Title: DG 42:6

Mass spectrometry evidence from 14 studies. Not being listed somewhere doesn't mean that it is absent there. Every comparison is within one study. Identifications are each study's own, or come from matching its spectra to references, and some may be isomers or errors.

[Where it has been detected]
- kidney (Mus musculus) — 2 studies
- skeletal muscle (Mus musculus) — 2 studies
- blood plasma (Homo sapiens) — 1 study
- blood serum (Homo sapiens) — 1 study
- GSC 8-11 cells (Homo sapiens) — 1 study
- HCT116 cells (Homo sapiens) — 1 study
- Hep3B cells (Homo sapiens) — 1 study
- retina (Mus musculus) — 1 study
- sciatic nerve (Mus musculus) — 1 study
- blood plasma (Mus musculus) — 1 study
- epididymal adipose tissue (Mus musculus) — 1 study
- liver (Mus musculus) — 1 study
- blood serum (Mus musculus) — 1 study
- heart (Mus musculus) — 1 study
- inguinal adipose tissue (Mus musculus) — 1 study
- perigonadal adipose tissue (Mus musculus) — 1 study
- blood serum (Rattus norvegicus) — 1 study

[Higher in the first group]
- oleic acid (24 h) vs basal medium, in wild-type PNPLA3 cells — human Hep3B cells expressing wild-type PNPLA3 — 3.9-fold (n=12)
- oleic acid (24 h) vs basal medium, in PNPLA3(I148M) cells — human Hep3B cells expressing PNPLA3(I148M) — 4.8-fold (n=12)

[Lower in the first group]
- TgLC vs TgL mice after tamoxifen, both fasted — serum of adult mice — 2.1-fold (n=4)